## Zea mays Cysteine synthase (B8A367)

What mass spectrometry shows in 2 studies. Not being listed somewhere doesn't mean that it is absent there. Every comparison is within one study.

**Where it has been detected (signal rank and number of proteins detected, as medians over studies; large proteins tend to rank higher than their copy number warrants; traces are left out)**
  root; no. 560 of 960 (1 study)

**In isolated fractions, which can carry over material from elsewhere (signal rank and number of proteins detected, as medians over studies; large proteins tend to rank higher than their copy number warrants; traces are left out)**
  leaf, depleted of abundant proteins; no. 490 of 2100 (1 study)

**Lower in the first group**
  RuBisCO-depleted leaf extracts of maize inbred B73; drought (10 days) vs well-watered, in inbred B73: 1.7-fold (n=3)